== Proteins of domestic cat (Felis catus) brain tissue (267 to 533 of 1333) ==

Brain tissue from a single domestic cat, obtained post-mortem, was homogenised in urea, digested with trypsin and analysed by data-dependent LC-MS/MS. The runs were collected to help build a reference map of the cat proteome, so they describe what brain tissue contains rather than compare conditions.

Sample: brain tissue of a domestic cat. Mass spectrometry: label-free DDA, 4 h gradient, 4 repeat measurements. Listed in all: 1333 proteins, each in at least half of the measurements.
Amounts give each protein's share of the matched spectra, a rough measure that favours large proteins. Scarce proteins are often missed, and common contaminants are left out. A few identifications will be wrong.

rank	gene	description	amount (%)	seen_in
267	SIRT2	NAD-dependent protein deacetylase sirtuin-2	0.08	4/4
268	ADD2	Class II aldolase/adducin N-terminal domain-containing protein	0.08	4/4
269	PEA15	Astrocytic phosphoprotein PEA-15	0.08	4/4
270	CA3	Carbonic anhydrase	0.079	4/4
271	UGP2	UTP--glucose-1-phosphate uridylyltransferase	0.079	4/4
272	ATP6V1H	V-type proton ATPase subunit H	0.079	4/4
273	HNRNPH1	RRM domain-containing protein	0.079	4/4
274	ATP5PB	ATP synthase subunit b	0.079	4/4
275	A0ABI7X3A1	Ras-related protein Rab-14	0.078	4/4
276	FLOT1	Flotillin	0.078	4/4
277	NAP1L4	Nucleosome assembly protein 1 like 4	0.078	4/4
278	SDHB	Succinate dehydrogenase [ubiquinone] iron-sulfur subunit, mitochondrial	0.078	4/4
279	SDHA	Succinate dehydrogenase [ubiquinone] flavoprotein subunit, mitochondrial	0.078	4/4
280	A0ABI7ZT36	Septin 4	0.078	4/4
281	PFKP	ATP-dependent 6-phosphofructokinase	0.076	4/4
282	CADM2	Cell adhesion molecule 2	0.076	4/4
283	HNRNPR	RRM domain-containing protein	0.076	4/4
284	IDH3G	Isocitrate dehydrogenase	0.076	4/4
285	SOD2	Superoxide dismutase	0.076	4/4
286	SRCIN1	SRC kinase signaling inhibitor 1	0.076	4/4
287	WASF1	Wiskott-Aldrich syndrome protein family member	0.075	4/4
288	TPM3	Tropomyosin 3	0.075	4/4
289	LAP3	Cytosol aminopeptidase	0.075	4/4
290	H2BC4	Histone H2B	0.075	4/4
291	DPYSL5	Amidohydrolase-related domain-containing protein	0.074	4/4
292	ACTN4	Actinin alpha 4	0.074	4/4
293	S100A1	Protein S100-A1	0.074	4/4
294	COX11	EF-hand domain-containing protein	0.074	4/4
295	CCT4	T-complex protein 1 subunit delta	0.074	4/4
296	PSAT1	Phosphoserine aminotransferase	0.074	4/4
297	CAPZB	F-actin-capping protein subunit beta	0.074	4/4
298	BPHL	AB hydrolase-1 domain-containing protein	0.073	4/4
299	ATP1A1	Sodium/potassium-transporting ATPase subunit alpha	0.073	4/4
300	PFN2	Profilin	0.073	4/4
301	TOLLIP	Toll interacting protein	0.073	4/4
302	PRDX1	Peroxiredoxin-1	0.072	4/4
303	PSAP	Prosaposin	0.072	4/4
304	IDH1	Isocitrate dehydrogenase	0.072	4/4
305	PSMC5	Proteasome 26S subunit, ATPase 5	0.071	4/4
306	PNP	Purine nucleoside phosphorylase	0.07	4/4
307	SEPTIN9	Septin-type G domain-containing protein	0.07	4/4
308	NDUFA6	NADH dehydrogenase [ubiquinone] 1 alpha subcomplex subunit 6	0.069	4/4
309	H2AX	Histone H2A	0.069	4/4
310	PPP1R7	Protein phosphatase 1 regulatory subunit 7	0.069	4/4
311	NIPSNAP2	NIPSNAP domain-containing protein	0.069	4/4
312	PABPC1	Polyadenylate-binding protein	0.069	4/4
313	PLP1	Myelin proteolipid protein	0.069	4/4
314	SUCLA2	Succinate--CoA ligase	0.069	4/4
315	HNRNPM	RRM domain-containing protein	0.069	4/4
316	ALDH7A1	aldehyde dehydrogenase (NAD(+))	0.069	4/4
317	RUFY3	RUN domain-containing protein	0.069	4/4
318	RAD23B	UV excision repair protein RAD23	0.069	4/4
319	NDUFV2	NADH dehydrogenase [ubiquinone] flavoprotein 2, mitochondrial	0.068	4/4
320	TPD52	Tumor protein D52	0.068	4/4
321	P4HB	Protein disulfide-isomerase	0.068	4/4
322	DARS1	Aspartate--tRNA ligase, cytoplasmic	0.068	4/4
323	GNAI2	Guanine nucleotide-binding protein G(i) subunit alpha-2	0.068	4/4
324	TAGLN	Transgelin	0.068	4/4
325	MYL6B	Myosin light polypeptide 6	0.068	4/4
326	A0ABI7XFM9	Superoxide dismutase	0.068	4/4
327	SLC1A2	Amino acid transporter	0.068	4/4
328	PAFAH1B2	Platelet-activating factor acetylhydrolase IB subunit alpha2	0.068	4/4
329	DDX1	ATP-dependent RNA helicase	0.066	4/4
330	HNRNPA3	RRM domain-containing protein	0.065	4/4
331	HMGCLL1	Acetyl-CoA acetyltransferase 2	0.065	4/4
332	FASN	Fatty acid synthase	0.065	4/4
333	NDUFS2	NADH dehydrogenase [ubiquinone] iron-sulfur protein 2, mitochondrial	0.064	4/4
334	NDUFA5	NADH dehydrogenase [ubiquinone] 1 alpha subcomplex subunit 5	0.064	4/4
335	AP2A2	AP-2 complex subunit alpha	0.064	4/4
336	SH3GLB2	BAR domain-containing protein	0.064	4/4
337	MAG	Ig-like domain-containing protein	0.064	4/4
338	RBP1	Cytosolic fatty-acid binding proteins domain-containing protein	0.064	4/4
339	CFL2	ADF-H domain-containing protein	0.064	4/4
340	DCLK1	non-specific serine/threonine protein kinase	0.064	4/4
341	A0ABI7X7M6	Drebrin like	0.064	4/4
342	NDUFS8	NADH dehydrogenase [ubiquinone] iron-sulfur protein 8, mitochondrial	0.064	4/4
343	A0ABI8A0V8	Cytochrome c oxidase polypeptide VIa	0.064	4/4
344	CRYZ	Enoyl reductase (ER) domain-containing protein	0.064	4/4
345	VGF	VGF nerve growth factor inducible	0.064	4/4
346	PPP3R1	Protein phosphatase 3 regulatory subunit B, alpha	0.064	4/4
347	AKR1A1	Aldo-keto reductase family 1 member A1	0.063	4/4
348	AKR1B1	NADP-dependent oxidoreductase domain-containing protein	0.063	4/4
349	PADI2	Protein-arginine deiminase	0.063	4/4
350	UQCRFS1	Cytochrome b-c1 complex subunit Rieske, mitochondrial	0.063	4/4
351	MAPRE3	Calponin-homology (CH) domain-containing protein	0.063	4/4
352	MTHFD1	C-1-tetrahydrofolate synthase, cytoplasmic	0.063	4/4
353	TXNRD1	Thioredoxin reductase 1, cytoplasmic	0.062	4/4
354	SPTBN2	Spectrin beta chain	0.061	4/4
355	MPP2	Membrane palmitoylated protein 2	0.061	4/4
356	A0ABI7VVB3	ADP/ATP translocase	0.061	4/4
357	PTPRZ1	protein-tyrosine-phosphatase	0.06	4/4
358	NAPG	Gamma-soluble NSF attachment protein	0.06	4/4
359	ACOT13	Thioesterase domain-containing protein	0.06	4/4
360	SKP1	S-phase kinase-associated protein 1	0.06	4/4
361	PDIA6	Protein disulfide-isomerase A6	0.06	4/4
362	DNAJC6	DnaJ heat shock protein family (Hsp40) member C6	0.059	4/4
363	CACNA2D1	VWFA domain-containing protein	0.059	4/4
364	PHGDH	D-3-phosphoglycerate dehydrogenase	0.059	4/4
365	SFPQ	RRM domain-containing protein	0.059	4/4
366	HNRNPU	Uncharacterized protein	0.059	4/4
367	ATP1B1	Sodium/potassium-transporting ATPase subunit beta	0.059	4/4
368	A0ABI7WC10	Actin-related protein 2/3 complex subunit	0.059	4/4
369	EIF5A	Eukaryotic translation initiation factor 5A	0.059	4/4
370	PSMC6	AAA+ ATPase domain-containing protein	0.059	4/4
371	TPM4	Tropomyosin 4	0.059	4/4
372	DBN1	ADF-H domain-containing protein	0.059	4/4
373	LANCL1	Glutathione S-transferase LANCL1	0.059	4/4
374	SPR	Sepiapterin reductase	0.059	4/4
375	ARPC2	Arp2/3 complex 34 kDa subunit	0.059	4/4
376	ACTR3	Actin related protein 3	0.058	4/4
377	ADD3	Class II aldolase/adducin N-terminal domain-containing protein	0.058	4/4
378	RAB7A	Ras-related protein Rab-7a	0.058	4/4
379	ATP6V1G2	V-type proton ATPase subunit G	0.058	4/4
380	RAB2B	RAB2B, member RAS oncogene family	0.058	4/4
381	A0ABI7ZIK5	Tubulin alpha chain	0.058	4/4
382	LGALS1	Galectin	0.058	4/4
383	EHD3	EH domain containing 3	0.058	4/4
384	RAB11A	RAB11A, member RAS oncogene family	0.057	4/4
385	RAB6A	RAB6A, member RAS oncogene family	0.057	4/4
386	PSMA5	Proteasome subunit alpha type	0.057	4/4
387	PPP2R2D	Serine/threonine-protein phosphatase 2A 55 kDa regulatory subunit B	0.057	4/4
388	SEPTIN11	Septin 11	0.056	4/4
389	EEF1A1	Elongation factor 1-alpha 1	0.056	4/4
390	BPNT1	3'(2'),5'-bisphosphate nucleotidase 1	0.055	4/4
391	HPRT1	Hypoxanthine phosphoribosyltransferase	0.055	4/4
392	MSN	FERM domain-containing protein	0.054	4/4
393	UBE2N	Ubiquitin conjugating enzyme E2 N	0.054	4/4
394	GABARAPL2	GABA type A receptor associated protein like 2	0.054	4/4
395	NDRG1	N-myc downstream-regulated gene 1 protein	0.054	4/4
396	EPB41L1	FERM domain-containing protein	0.054	4/4
397	PURA	Purine rich element binding protein A	0.054	4/4
398	STX1B	Syntaxin-1B	0.054	4/4
399	HIBCH	3-hydroxyisobutyryl-CoA hydrolase	0.054	4/4
400	SORBS2	Sorbin and SH3 domain containing 2	0.054	4/4
401	HOMER1	WH1 domain-containing protein	0.054	4/4
402	NCAM2	Neural cell adhesion molecule 2	0.054	4/4
403	RPS7	Small ribosomal subunit protein eS7	0.053	4/4
404	ATP6V1G1	V-type proton ATPase subunit G	0.053	4/4
405	NDUFS5	NADH dehydrogenase [ubiquinone] iron-sulfur protein 5	0.053	4/4
406	EEF1B2	Elongation factor 1-beta	0.053	4/4
407	AHCY	S-adenosyl-L-homocysteine hydrolase NAD binding domain-containing protein	0.053	4/4
408	ERC2	ELKS/RAB6-interacting/CAST family member 2	0.053	4/4
409	PSMA7	Proteasome subunit alpha type	0.052	4/4
410	ARHGEF7	Rho guanine nucleotide exchange factor 7	0.052	4/4
411	PFKL	ATP-dependent 6-phosphofructokinase	0.052	4/4
412	CAMKV	CaM kinase like vesicle associated	0.051	4/4
413	DLG2	Discs large MAGUK scaffold protein 2	0.051	4/4
414	HNRNPL	RRM domain-containing protein	0.051	4/4
415	A0ABI8AGE4	Carbonyl reductase 1	0.051	4/4
416	NDUFB10	NADH dehydrogenase [ubiquinone] 1 beta subcomplex subunit 10	0.051	4/4
417	AK5	Nucleoside-diphosphate kinase	0.051	4/4
418	PLPBP	Pyridoxal phosphate homeostasis protein	0.051	4/4
419	ADK	Adenosine kinase	0.051	4/4
420	PSMA2	Proteasome subunit alpha type	0.05	4/4
421	ATP1A2	Sodium/potassium-transporting ATPase subunit alpha	0.049	4/4
422	A0ABI7ZWK2	GTP-binding nuclear protein Ran	0.049	4/4
423	CAMK2D	calcium/calmodulin-dependent protein kinase	0.049	4/4
424	SELENBP1	Methanethiol oxidase	0.049	4/4
425	ARHGDIA	Rho GDP-dissociation inhibitor 1	0.049	4/4
426	SEPTIN8	Septin-type G domain-containing protein	0.049	4/4
427	RPLP2	Large ribosomal subunit protein P2	0.049	4/4
428	EPB41L2	FERM domain-containing protein	0.048	4/4
429	DDX17	RNA helicase	0.047	4/4
430	A0A291NHF5	IgG constant region	0.047	4/4
431	AUH	AU RNA binding methylglutaconyl-CoA hydratase	0.047	4/4
432	PHF24	KIAA1045 RING finger domain-containing protein	0.047	4/4
433	SYNJ1	phosphoinositide 5-phosphatase	0.047	4/4
434	NIPSNAP3B	NIPSNAP domain-containing protein	0.047	4/4
435	ESD	S-formylglutathione hydrolase	0.047	4/4
436	NDUFA9	NADH dehydrogenase [ubiquinone] 1 alpha subcomplex subunit 9, mitochondrial	0.047	4/4
437	EPN1	ENTH domain-containing protein	0.047	4/4
438	GNB4	G protein subunit beta 4	0.046	4/4
439	NCKAP1	Nck-associated protein 1	0.046	4/4
440	COPS4	COP9 signalosome complex subunit 4	0.046	4/4
441	DNM3	dynamin GTPase	0.045	4/4
442	QDPR	Dihydropteridine reductase	0.044	4/4
443	HNRNPC	RRM domain-containing protein	0.044	4/4
444	RPH3A	Rabphilin 3A	0.044	4/4
445	CAND1	TATA-binding protein interacting (TIP20) domain-containing protein	0.044	4/4
446	NFS1	cysteine desulfurase	0.043	4/4
447	ACLY	ATP-citrate synthase	0.043	4/4
448	APPL1	Adaptor protein, phosphotyrosine interacting with PH domain and leucine zipper 1	0.043	4/4
449	WASF3	Wiskott-Aldrich syndrome protein family member	0.043	4/4
450	STRAP	Serine-threonine kinase receptor-associated protein	0.043	4/4
451	HSPB1	Heat shock protein beta-1	0.043	4/4
452	OMG	LRRNT domain-containing protein	0.043	4/4
453	PGM2L1	Phosphoglucomutase 2 like 1	0.043	4/4
454	TLN1	Talin 1	0.043	4/4
455	DMTN	HP domain-containing protein	0.043	4/4
456	COX4I1	Cytochrome c oxidase subunit 4	0.043	4/4
457	PSMB5	Proteasome subunit beta	0.043	4/4
458	HADHB	Trifunctional enzyme subunit beta, mitochondrial	0.043	4/4
459	RTCB	RNA-splicing ligase RtcB homolog	0.043	4/4
460	CAMK2G	calcium/calmodulin-dependent protein kinase	0.043	4/4
461	ABLIM1	Actin binding LIM protein 1	0.043	4/4
462	ANXA11	Annexin	0.042	4/4
463	PHYHIP	Phytanoyl-CoA hydroxylase-interacting protein	0.042	4/4
464	LGI1	Leucine-rich glioma-inactivated protein 1	0.042	4/4
465	CNTNAP1	Contactin associated protein 1	0.042	4/4
466	CTNNB1	Catenin beta 1	0.042	4/4
467	ATP5MG	ATP synthase subunit g, mitochondrial	0.042	4/4
468	SIRPA	Ig-like domain-containing protein	0.042	4/4
469	ETHE1	Metallo-beta-lactamase domain-containing protein	0.042	4/4
470	WDR1	WD repeat domain 1	0.042	4/4
471	DDT	D-dopachrome decarboxylase	0.042	4/4
472	THY1	Thy-1 membrane glycoprotein	0.042	4/4
473	PRKCG	Protein kinase C	0.041	4/4
474	CAT	Catalase	0.041	4/4
475	ANXA2	Annexin	0.041	4/4
476	PHYHIPL	Fibronectin type-III domain-containing protein	0.041	4/4
477	ABI2	Abl interactor 2	0.041	4/4
478	PGP	Glycerol-3-phosphate phosphatase	0.041	4/4
479	GATD1	Glutamine amidotransferase-like class 1 domain-containing protein 1	0.04	4/4
480	RPS3	Small ribosomal subunit protein uS3	0.04	4/4
481	HINT1	Histidine triad nucleotide binding protein 1	0.04	4/4
482	ALDH6A1	methylmalonate-semialdehyde dehydrogenase (CoA acylating)	0.04	4/4
483	HNRNPH3	RRM domain-containing protein	0.039	4/4
484	USP14	Ubiquitin carboxyl-terminal hydrolase	0.039	4/4
485	PSMC4	AAA+ ATPase domain-containing protein	0.039	4/4
486	ATP6V1C1	V-type proton ATPase subunit C	0.039	4/4
487	SLC25A12	EF-hand domain-containing protein	0.039	4/4
488	LOC101092274	Acyl-CoA thioesterase 2	0.039	4/4
489	CAPZA2	F-actin-capping protein subunit alpha-2	0.039	4/4
490	CALB2	VOC domain-containing protein	0.039	4/4
491	SEPTIN3	Septin-type G domain-containing protein	0.039	4/4
492	SLC1A3	Amino acid transporter	0.039	4/4
493	CMPK1	UMP-CMP kinase	0.039	4/4
494	ATL1	GB1/RHD3-type G domain-containing protein	0.039	4/4
495	FUS	FUS RNA binding protein	0.039	4/4
496	PSMA3	Proteasome subunit alpha type	0.039	4/4
497	PDXP	Pyridoxal phosphatase	0.038	4/4
498	PSMC1	AAA+ ATPase domain-containing protein	0.038	4/4
499	NOP53	Apolipoprotein E	0.038	4/4
500	HSPA12B	Heat shock protein family A (Hsp70) member 12B	0.038	4/4
501	HNRNPH2	RRM domain-containing protein	0.037	4/4
502	UQCRB	Cytochrome b-c1 complex subunit 7	0.037	4/4
503	ECH1	Enoyl-CoA hydratase 1	0.037	4/4
504	GSN	Gelsolin	0.037	4/4
505	ALAD	Delta-aminolevulinic acid dehydratase	0.037	4/4
506	EIF5	Eukaryotic translation initiation factor 5	0.037	4/4
507	OGN	Mimecan	0.037	4/4
508	ANK3	Ankyrin 3	0.037	4/4
509	KCTD12	BTB domain-containing protein	0.037	4/4
510	TXNL1	PITH domain-containing protein	0.037	4/4
511	CBR3	Carbonyl reductase (NADPH)	0.037	4/4
512	Etfb	Electron transfer flavoprotein subunit beta	0.037	4/4
513	FLNA	Calponin-homology (CH) domain-containing protein	0.037	4/4
514	KLC1	Kinesin light chain	0.037	4/4
515	VDAC3	Non-selective voltage-gated ion channel VDAC3	0.037	4/4
516	RAP1GDS1	Rap1 GTPase-GDP dissociation stimulator 1	0.037	4/4
517	SCP2	Sterol carrier protein 2	0.036	4/4
518	OGDHL	oxoglutarate dehydrogenase (succinyl-transferring)	0.036	4/4
519	SDR39U1	Short chain dehydrogenase/reductase family 39U member 1	0.036	4/4
520	A0ABI7XSF2	Sulfurtransferase	0.036	4/4
521	NEGR1	Neuronal growth regulator 1	0.034	4/4
522	OXCT1	Succinyl-CoA:3-ketoacid-coenzyme A transferase	0.034	3/4
523	HADH	3-hydroxyacyl-CoA dehydrogenase	0.034	4/4
524	SERPINB1	Serpin domain-containing protein	0.034	4/4
525	CRK	Adapter molecule crk	0.034	4/4
526	ATP6V0A1	V-type proton ATPase subunit a	0.034	4/4
527	FBXO2	F-box protein 2	0.034	4/4
528	COL6A3	Collagen type VI alpha 3 chain	0.034	4/4
529	ME1	Malic enzyme	0.034	4/4
530	MAP4	Microtubule-associated protein	0.034	4/4
531	ALDH1B1	Aldehyde dehydrogenase domain-containing protein	0.034	4/4
532	A0ABI7VQE3	Low molecular weight phosphotyrosine protein phosphatase	0.034	4/4
533	OLA1	Obg-like ATPase 1	0.034	4/4